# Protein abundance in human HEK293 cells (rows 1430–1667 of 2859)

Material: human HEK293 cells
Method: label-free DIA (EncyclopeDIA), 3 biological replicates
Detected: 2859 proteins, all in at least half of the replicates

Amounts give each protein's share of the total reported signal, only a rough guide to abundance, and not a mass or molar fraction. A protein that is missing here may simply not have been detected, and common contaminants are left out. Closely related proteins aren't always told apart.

| rank | gene | accession | name | abundance (ppm) |
| --- | --- | --- | --- | --- |
| 1430 | SUPT4H1 | P63272 | Transcription elongation factor SPT4 | 73 |
| 1431 | SNRNP40 | Q96DI7 | U5 small nuclear ribonucleoprotein 40 kDa protein | 73 |
| 1432 | DHX16 | O60231 | Pre-mRNA-splicing factor ATP-dependent RNA helicase DHX16 | 73 |
| 1433 | ERMP1 | Q7Z2K6 | Endoplasmic reticulum metallopeptidase 1 | 73 |
| 1434 | KPNA6 | O60684 | Importin subunit alpha-7 | 73 |
| 1435 | ALDH1B1 | P30837 | Aldehyde dehydrogenase X, mitochondrial | 73 |
| 1436 | EXOSC4 | Q9NPD3 | Exosome complex component RRP41 | 73 |
| 1437 | PYCR1 | P32322 | Pyrroline-5-carboxylate reductase 1, mitochondrial | 72 |
| 1438 | POLR2A | P24928 | DNA-directed RNA polymerase II subunit RPB1 | 72 |
| 1439 | YARS2 | Q9Y2Z4 | Tyrosine--tRNA ligase, mitochondrial | 72 |
| 1440 | PRPSAP1 | Q14558 | Phosphoribosyl pyrophosphate synthase-associated protein 1 | 72 |
| 1441 | SQSTM1 | Q13501 | Sequestosome-1 | 72 |
| 1442 | EEF1E1 | O43324 | Eukaryotic translation elongation factor 1 epsilon-1 | 72 |
| 1443 | UMPS | P11172 | Uridine 5'-monophosphate synthase | 72 |
| 1444 | NUP205 | Q92621 | Nuclear pore complex protein Nup205 | 72 |
| 1445 | CUL4B | Q13620 | Cullin-4B | 71 |
| 1446 | HEXA | P06865 | Beta-hexosaminidase subunit alpha | 71 |
| 1447 | HNRNPH2 | P55795 | Heterogeneous nuclear ribonucleoprotein H2 | 71 |
| 1448 | P4HA1 | P13674 | Prolyl 4-hydroxylase subunit alpha-1 | 71 |
| 1449 | DPM1 | O60762 | Dolichol-phosphate mannosyltransferase subunit 1 | 71 |
| 1450 | LAMP2 | P13473 | Lysosome-associated membrane glycoprotein 2 | 71 |
| 1451 | ATP6V0D1 | P61421 | V-type proton ATPase subunit d 1 | 71 |
| 1452 | TM9SF3 | Q9HD45 | Transmembrane 9 superfamily member 3 | 71 |
| 1453 | GLRX5 | Q86SX6 | Glutaredoxin-related protein 5, mitochondrial | 71 |
| 1454 | MAP2K2 | P36507 | Dual specificity mitogen-activated protein kinase kinase 2 | 71 |
| 1455 | RAB5B | P61020 | Ras-related protein Rab-5B | 71 |
| 1456 | UBE2O | Q9C0C9 | (E3-independent) E2 ubiquitin-conjugating enzyme | 71 |
| 1457 | BCCIP | Q9P287 | BRCA2 and CDKN1A-interacting protein | 71 |
| 1458 | SEC23B | Q15437 | Protein transport protein Sec23B | 71 |
| 1459 | PTPN1 | P18031 | Tyrosine-protein phosphatase non-receptor type 1 | 71 |
| 1460 | YLPM1 | P49750 | YLP motif-containing protein 1 | 71 |
| 1461 | MACROH2A2 | Q9P0M6 | Core histone macro-H2A.2 | 71 |
| 1462 | PQBP1 | O60828 | Polyglutamine-binding protein 1 | 71 |
| 1463 | IMPDH1 | P20839 | Inosine-5'-monophosphate dehydrogenase 1 | 71 |
| 1464 | DYNC1LI2 | O43237 | Cytoplasmic dynein 1 light intermediate chain 2 | 71 |
| 1465 | DDX20 | Q9UHI6 | Probable ATP-dependent RNA helicase DDX20 | 71 |
| 1466 | NTMT1 | Q9BV86 | N-terminal Xaa-Pro-Lys N-methyltransferase 1 | 71 |
| 1467 | VPS29 | Q9UBQ0 | Vacuolar protein sorting-associated protein 29 | 70 |
| 1468 | PWP2 | Q15269 | Periodic tryptophan protein 2 homolog | 70 |
| 1469 | SEH1L | Q96EE3 | Nucleoporin SEH1 | 70 |
| 1470 | MTA2 | O94776 | Metastasis-associated protein MTA2 | 70 |
| 1471 | IDH2 | P48735 | Isocitrate dehydrogenase [NADP], mitochondrial | 70 |
| 1472 | APOO | Q9BUR5 | MICOS complex subunit MIC26 | 70 |
| 1473 | MRPL21 | Q7Z2W9 | Large ribosomal subunit protein bL21m | 70 |
| 1474 | SPCS3 | P61009 | Signal peptidase complex subunit 3 | 70 |
| 1475 | U2SURP | O15042 | U2 snRNP-associated SURP motif-containing protein | 70 |
| 1476 | NSA2 | O95478 | Ribosome biogenesis protein NSA2 homolog | 70 |
| 1477 | TBCD | Q9BTW9 | Tubulin-specific chaperone D | 70 |
| 1478 | PRAF2 | O60831 | PRA1 family protein 2 | 70 |
| 1479 | SCFD1 | Q8WVM8 | Sec1 family domain-containing protein 1 | 69 |
| 1480 | GNG12 | Q9UBI6 | Guanine nucleotide-binding protein G(I)/G(S)/G(O) subunit gamma-12 | 69 |
| 1481 | LANCL1 | O43813 | Glutathione S-transferase LANCL1 | 69 |
| 1482 | RBM4B | Q9BQ04 | RNA-binding protein 4B | 69 |
| 1483 | ILVBL | A1L0T0 | 2-hydroxyacyl-CoA lyase 2 | 69 |
| 1484 | S100A10 | P60903 | Protein S100-A10 | 69 |
| 1485 | NAA50 | Q9GZZ1 | N-alpha-acetyltransferase 50 | 69 |
| 1486 | CAB39 | Q9Y376 | Calcium-binding protein 39 | 69 |
| 1487 | TP53BP1 | Q12888 | TP53-binding protein 1 | 69 |
| 1488 | SMS | P52788 | Spermine synthase | 69 |
| 1489 | ERLIN1 | O75477 | Erlin-1 | 68 |
| 1490 | CLPX | O76031 | ATP-dependent clpX-like chaperone, mitochondrial | 68 |
| 1491 | TP53 | P04637 | Cellular tumor antigen p53 | 68 |
| 1492 | SCARB2 | Q14108 | Lysosome membrane protein 2 | 68 |
| 1493 | NCBP2 | P52298 | Nuclear cap-binding protein subunit 2 | 67 |
| 1494 | SH3BGRL | O75368 | Adapter SH3BGRL | 67 |
| 1495 | MTCH2 | Q9Y6C9 | Mitochondrial carrier homolog 2 | 67 |
| 1496 | UBXN4 | Q92575 | UBX domain-containing protein 4 | 67 |
| 1497 | MTX1 | Q13505 | Metaxin-1 | 67 |
| 1498 | PPME1 | Q9Y570 | Protein phosphatase methylesterase 1 | 67 |
| 1499 | CPS1 | P31327 | Carbamoyl-phosphate synthase [ammonia], mitochondrial | 66 |
| 1500 | NAT10 | Q9H0A0 | RNA cytidine acetyltransferase | 66 |
| 1501 | MRPS9 | P82933 | Small ribosomal subunit protein uS9m | 66 |
| 1502 | CHD3 | Q12873 | Chromodomain-helicase-DNA-binding protein 3 | 66 |
| 1503 | LSR | Q86X29 | Lipolysis-stimulated lipoprotein receptor | 66 |
| 1504 | BZW1 | Q7L1Q6 | eIF5-mimic protein 2 | 66 |
| 1505 | UCK2 | Q9BZX2 | Uridine-cytidine kinase 2 | 66 |
| 1506 | NRDC | O43847 | Nardilysin | 66 |
| 1507 | ZC3H15 | Q8WU90 | Zinc finger CCCH domain-containing protein 15 | 66 |
| 1508 | TSFM | P43897 | Elongation factor Ts, mitochondrial | 65 |
| 1509 | RPS15 | P62841 | Small ribosomal subunit protein uS19 | 65 |
| 1510 | GFPT2 | O94808 | Glutamine--fructose-6-phosphate aminotransferase [isomerizing] 2 | 65 |
| 1511 | FAF2 | Q96CS3 | FAS-associated factor 2 | 65 |
| 1512 | ANP32E | Q9BTT0 | Acidic leucine-rich nuclear phosphoprotein 32 family member E | 65 |
| 1513 | STXBP2 | Q15833 | Syntaxin-binding protein 2 | 65 |
| 1514 | RAD21 | O60216 | Double-strand-break repair protein rad21 homolog | 64 |
| 1515 | CRKL | P46109 | Crk-like protein | 64 |
| 1516 | UQCRH | P07919 | Cytochrome b-c1 complex subunit 6, mitochondrial | 64 |
| 1517 | PRRC2C | Q9Y520 | Protein PRRC2C | 64 |
| 1518 | TMEM43 | Q9BTV4 | Transmembrane protein 43 | 64 |
| 1519 | RAD50 | Q92878 | DNA repair protein RAD50 | 64 |
| 1520 | CIRBP | Q14011 | Cold-inducible RNA-binding protein | 64 |
| 1521 | RPS6KA3 | P51812 | Ribosomal protein S6 kinase alpha-3 | 64 |
| 1522 | IMPA1 | P29218 | Inositol monophosphatase 1 | 64 |
| 1523 | OPA1 | O60313 | Dynamin-like GTPase OPA1, mitochondrial | 64 |
| 1524 | MRPS23 | Q9Y3D9 | Small ribosomal subunit protein mS23 | 64 |
| 1525 | NDUFA10 | O95299 | NADH dehydrogenase [ubiquinone] 1 alpha subcomplex subunit 10, mitochondrial | 64 |
| 1526 | ARHGEF2 | Q92974 | Rho guanine nucleotide exchange factor 2 | 63 |
| 1527 | CUL3 | Q13618 | Cullin-3 | 63 |
| 1528 | TMEM205 | Q6UW68 | Transmembrane protein 205 | 63 |
| 1529 | SCRN1 | Q12765 | Secernin-1 | 63 |
| 1530 | G3BP2 | Q9UN86 | Ras GTPase-activating protein-binding protein 2 | 63 |
| 1531 | FAM120A | Q9NZB2 | Constitutive coactivator of PPAR-gamma-like protein 1 | 63 |
| 1532 | PC | P11498 | Pyruvate carboxylase, mitochondrial | 63 |
| 1533 | NUP214 | P35658 | Nuclear pore complex protein Nup214 | 63 |
| 1534 | PFDN4 | Q9NQP4 | Prefoldin subunit 4 | 63 |
| 1535 | CSK | P41240 | Tyrosine-protein kinase CSK | 63 |
| 1536 | GOLPH3 | Q9H4A6 | Golgi phosphoprotein 3 | 63 |
| 1537 | ADI1 | Q9BV57 | Acireductone dioxygenase | 62 |
| 1538 | EXOSC10 | Q01780 | Exosome complex component 10 | 62 |
| 1539 | EML4 | Q9HC35 | Echinoderm microtubule-associated protein-like 4 | 62 |
| 1540 | CEACAM5 | P06731 | Cell adhesion molecule CEACAM5 | 62 |
| 1541 | SLC25A24 | Q6NUK1 | Mitochondrial adenyl nucleotide antiporter SLC25A24 | 62 |
| 1542 | CDV3 | Q9UKY7 | Protein CDV3 homolog | 62 |
| 1543 | PRC1 | O43663 | Protein regulator of cytokinesis 1 | 62 |
| 1544 | PIN1 | Q13526 | Peptidyl-prolyl cis-trans isomerase NIMA-interacting 1 | 62 |
| 1545 | GATAD2B | Q8WXI9 | Transcriptional repressor p66-beta | 61 |
| 1546 | MRI1 | Q9BV20 | Methylthioribose-1-phosphate isomerase | 61 |
| 1547 | LARP4B | Q92615 | La-related protein 4B | 61 |
| 1548 | PRKACA | P17612 | cAMP-dependent protein kinase catalytic subunit alpha | 61 |
| 1549 | DNTTIP2 | Q5QJE6 | Deoxynucleotidyltransferase terminal-interacting protein 2 | 61 |
| 1550 | CASP3 | P42574 | Caspase-3 | 61 |
| 1551 | MRPL49 | Q13405 | Large ribosomal subunit protein mL49 | 61 |
| 1552 | POLR2H | P52434 | DNA-directed RNA polymerases I, II, and III subunit RPABC3 | 61 |
| 1553 | CSTF3 | Q12996 | Cleavage stimulation factor subunit 3 | 61 |
| 1554 | NUP43 | Q8NFH3 | Nucleoporin Nup43 | 60 |
| 1555 | TLE3 | Q04726 | Transducin-like enhancer protein 3 | 60 |
| 1556 | SAR1B | Q9Y6B6 | Small COPII coat GTPase SAR1B | 60 |
| 1557 | NUP107 | P57740 | Nuclear pore complex protein Nup107 | 60 |
| 1558 | PHPT1 | Q9NRX4 | 14 kDa phosphohistidine phosphatase | 60 |
| 1559 | ALDH4A1 | P30038 | Delta-1-pyrroline-5-carboxylate dehydrogenase, mitochondrial | 60 |
| 1560 | NDUFV1 | P49821 | NADH dehydrogenase [ubiquinone] flavoprotein 1, mitochondrial | 60 |
| 1561 | SEPHS1 | P49903 | Selenide, water dikinase 1 | 60 |
| 1562 | GATAD2A | Q86YP4 | Transcriptional repressor p66-alpha | 60 |
| 1563 | DYNC1LI1 | Q9Y6G9 | Cytoplasmic dynein 1 light intermediate chain 1 | 60 |
| 1564 | ACAD9 | Q9H845 | Complex I assembly factor ACAD9, mitochondrial | 60 |
| 1565 | PPP1R7 | Q15435 | Protein phosphatase 1 regulatory subunit 7 | 60 |
| 1566 | RABL6 | Q3YEC7 | Rab-like protein 6 | 60 |
| 1567 | GIPC1 | O14908 | PDZ domain-containing protein GIPC1 | 60 |
| 1568 | LMAN1 | P49257 | Protein ERGIC-53 | 59 |
| 1569 | PPIL4 | Q8WUA2 | Peptidyl-prolyl cis-trans isomerase-like 4 | 59 |
| 1570 | SEC63 | Q9UGP8 | Translocation protein SEC63 homolog | 59 |
| 1571 | OVCA2 | Q8WZ82 | Esterase OVCA2 | 59 |
| 1572 | CYCS | P99999 | Cytochrome c | 59 |
| 1573 | EPS15L1 | Q9UBC2 | Epidermal growth factor receptor substrate 15-like 1 | 59 |
| 1574 | SLK | Q9H2G2 | STE20-like serine/threonine-protein kinase | 59 |
| 1575 | TIGAR | Q9NQ88 | Fructose-2,6-bisphosphatase TIGAR | 59 |
| 1576 | NT5C2 | P49902 | Cytosolic purine 5'-nucleotidase | 59 |
| 1577 | KRT7 | P08729 | Keratin, type II cytoskeletal 7 | 59 |
| 1578 | UCHL3 | P15374 | Ubiquitin carboxyl-terminal hydrolase isozyme L3 | 59 |
| 1579 | RPF2 | Q9H7B2 | Ribosome production factor 2 homolog | 59 |
| 1580 | CMAS | Q8NFW8 | N-acylneuraminate cytidylyltransferase | 59 |
| 1581 | SKIC2 | Q15477 | Superkiller complex protein 2 | 59 |
| 1582 | GBA1 | P04062 | Lysosomal acid glucosylceramidase | 59 |
| 1583 | DDX56 | Q9NY93 | Probable ATP-dependent RNA helicase DDX56 | 59 |
| 1584 | CPSF7 | Q8N684 | Cleavage and polyadenylation specificity factor subunit 7 | 59 |
| 1585 | TNPO3 | Q9Y5L0 | Transportin-3 | 58 |
| 1586 | LRRFIP1 | Q32MZ4 | Leucine-rich repeat flightless-interacting protein 1 | 58 |
| 1587 | AFDN | P55196 | Afadin | 58 |
| 1588 | ARF6 | P62330 | ADP-ribosylation factor 6 | 58 |
| 1589 | DNASE2 | O00115 | Deoxyribonuclease-2-alpha | 58 |
| 1590 | SH3GLB2 | Q9NR46 | Endophilin-B2 | 58 |
| 1591 | SART3 | Q15020 | Spliceosome associated factor 3, U4/U6 recycling protein | 58 |
| 1592 | GTF3C5 | Q9Y5Q8 | General transcription factor 3C polypeptide 5 | 58 |
| 1593 | RBM28 | Q9NW13 | RNA-binding protein 28 | 57 |
| 1594 | CNP | P09543 | 2',3'-cyclic-nucleotide 3'-phosphodiesterase | 57 |
| 1595 | PHIP | Q8WWQ0 | PH-interacting protein | 57 |
| 1596 | PPIG | Q13427 | Peptidyl-prolyl cis-trans isomerase G | 57 |
| 1597 | DECR1 | Q16698 | 2,4-dienoyl-CoA reductase [(3E)-enoyl-CoA-producing], mitochondrial | 57 |
| 1598 | GMPPA | Q96IJ6 | Mannose-1-phosphate guanylyltransferase regulatory subunit alpha | 56 |
| 1599 | HSDL1 | Q3SXM5 | Inactive hydroxysteroid dehydrogenase-like protein 1 | 56 |
| 1600 | PSPH | P78330 | Phosphoserine phosphatase | 56 |
| 1601 | SKIC8 | Q9GZS3 | Superkiller complex protein 8 | 56 |
| 1602 | TST | Q16762 | Thiosulfate sulfurtransferase | 55 |
| 1603 | SUPT6H | Q7KZ85 | Transcription elongation factor SPT6 | 55 |
| 1604 | C12orf57 | Q99622 | Protein C10 | 55 |
| 1605 | OSBP | P22059 | Oxysterol-binding protein 1 | 55 |
| 1606 | TOMM22 | Q9NS69 | Mitochondrial import receptor subunit TOM22 homolog | 55 |
| 1607 | NUFIP2 | Q7Z417 | FMR1-interacting protein NUFIP2 | 55 |
| 1608 | CSRP2 | Q16527 | Cysteine and glycine-rich protein 2 | 55 |
| 1609 | NOL6 | Q9H6R4 | Nucleolar protein 6 | 55 |
| 1610 | GNL1 | P36915 | Guanine nucleotide-binding protein-like 1 | 54 |
| 1611 | TPM2 | P07951 | Tropomyosin beta chain | 54 |
| 1612 | TOMM34 | Q15785 | Mitochondrial import receptor subunit TOM34 | 54 |
| 1613 | ATP6V1G1 | O75348 | V-type proton ATPase subunit G 1 | 54 |
| 1614 | CORO7 | P57737 | Coronin-7 | 54 |
| 1615 | TPD52 | P55327 | Tumor protein D52 | 54 |
| 1616 | PON2 | Q15165 | Serum paraoxonase/arylesterase 2 | 54 |
| 1617 | NUP54 | Q7Z3B4 | Nucleoporin p54 | 53 |
| 1618 | SMARCA4 | P51532 | SWI/SNF-related matrix-associated actin-dependent regulator of chromatin subfamily A member 4 | 53 |
| 1619 | TMT1A | Q9H8H3 | Thiol S-methyltransferase TMT1A | 53 |
| 1620 | ATP13A1 | Q9HD20 | Endoplasmic reticulum transmembrane helix translocase | 53 |
| 1621 | RBBP5 | Q15291 | Retinoblastoma-binding protein 5 | 53 |
| 1622 | LYPLA1 | O75608 | Acyl-protein thioesterase 1 | 53 |
| 1623 | HDGFL2 | Q7Z4V5 | Hepatoma-derived growth factor-related protein 2 | 53 |
| 1624 | SORD | Q00796 | Sorbitol dehydrogenase | 53 |
| 1625 | PDCD10 | Q9BUL8 | Programmed cell death protein 10 | 53 |
| 1626 | DIS3 | Q9Y2L1 | Exosome complex exonuclease RRP44 | 53 |
| 1627 | CPT1A | P50416 | Carnitine O-palmitoyltransferase 1, liver isoform | 53 |
| 1628 | FAM50A | Q14320 | Protein FAM50A | 53 |
| 1629 | RRP9 | O43818 | U3 small nucleolar RNA-interacting protein 2 | 53 |
| 1630 | IVD | P26440 | Isovaleryl-CoA dehydrogenase, mitochondrial | 52 |
| 1631 | GTPBP1 | O00178 | GTP-binding protein 1 | 52 |
| 1632 | PPP4C | P60510 | Serine/threonine-protein phosphatase 4 catalytic subunit | 52 |
| 1633 | AP3D1 | O14617 | AP-3 complex subunit delta-1 | 52 |
| 1634 | CTBP2 | P56545 | C-terminal-binding protein 2 | 52 |
| 1635 | MAP1S | Q66K74 | Microtubule-associated protein 1S | 52 |
| 1636 | CHERP | Q8IWX8 | Calcium homeostasis endoplasmic reticulum protein | 52 |
| 1637 | MRPL15 | Q9P015 | Large ribosomal subunit protein uL15m | 52 |
| 1638 | SKIC3 | Q6PGP7 | Superkiller complex protein 3 | 52 |
| 1639 | PRRC1 | Q96M27 | Protein PRRC1 | 52 |
| 1640 | PPP1R14B | Q96C90 | Protein phosphatase 1 regulatory subunit 14B | 52 |
| 1641 | EIF2B4 | Q9UI10 | Translation initiation factor eIF2B subunit delta | 52 |
| 1642 | ADK | P55263 | Adenosine kinase | 52 |
| 1643 | CDC73 | Q6P1J9 | Parafibromin | 51 |
| 1644 | SLC25A12 | O75746 | Electrogenic aspartate/glutamate antiporter SLC25A12, mitochondrial | 51 |
| 1645 | RPAP3 | Q9H6T3 | RNA polymerase II-associated protein 3 | 51 |
| 1646 | CHORDC1 | Q9UHD1 | Cysteine and histidine-rich domain-containing protein 1 | 51 |
| 1647 | EEF1A2 | Q05639 | Elongation factor 1-alpha 2 | 51 |
| 1648 | SPC24 | Q8NBT2 | Kinetochore protein Spc24 | 51 |
| 1649 | EPCAM | P16422 | Epithelial cell adhesion molecule | 51 |
| 1650 | FAR1 | Q8WVX9 | Fatty acyl-CoA reductase 1 | 51 |
| 1651 | CHTOP | Q9Y3Y2 | Chromatin target of PRMT1 protein | 51 |
| 1652 | NDUFAF2 | Q8N183 | NADH dehydrogenase [ubiquinone] 1 alpha subcomplex assembly factor 2 | 51 |
| 1653 | NMD3 | Q96D46 | 60S ribosomal export protein NMD3 | 51 |
| 1654 | NUDCD2 | Q8WVJ2 | NudC domain-containing protein 2 | 51 |
| 1655 | SRPRA | P08240 | Signal recognition particle receptor subunit alpha | 51 |
| 1656 | SELENBP1 | Q13228 | Methanethiol oxidase | 51 |
| 1657 | ESYT2 | A0FGR8 | Extended synaptotagmin-2 | 51 |
| 1658 | AKAP12 | Q02952 | A-kinase anchor protein 12 | 50 |
| 1659 | PFDN5 | Q99471 | Prefoldin subunit 5 | 50 |
| 1660 | PPP2R5C | Q13362 | Serine/threonine-protein phosphatase 2A 56 kDa regulatory subunit gamma isoform | 50 |
| 1661 | PGRMC2 | O15173 | Membrane-associated progesterone receptor component 2 | 50 |
| 1662 | BAG3 | O95817 | BAG family molecular chaperone regulator 3 | 50 |
| 1663 | EXOC4 | Q96A65 | Exocyst complex component 4 | 50 |
| 1664 | CASP7 | P55210 | Caspase-7 | 50 |
| 1665 | FTO | Q9C0B1 | Alpha-ketoglutarate-dependent dioxygenase FTO | 50 |
| 1666 | KLC2 | Q9H0B6 | Kinesin light chain 2 | 50 |
| 1667 | MINPP1 | Q9UNW1 | Multiple inositol polyphosphate phosphatase 1 | 50 |